# Proline rich transmembrane protein 2 (PRRT2), Macaca fascicularis [A0A7N9DDH4]

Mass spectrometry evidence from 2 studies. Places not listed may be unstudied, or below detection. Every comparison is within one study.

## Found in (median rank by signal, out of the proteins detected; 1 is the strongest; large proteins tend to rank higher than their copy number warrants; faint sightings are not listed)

• cerebral cortex: no. 490 of 5300 (1 study)
• spinal cord: no. 1600 of 5200 (1 study)

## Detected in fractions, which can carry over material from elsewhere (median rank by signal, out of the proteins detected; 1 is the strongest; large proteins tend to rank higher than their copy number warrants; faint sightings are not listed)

• cerebral cortex, synaptosomes: no. 94 of 7900 (1 study)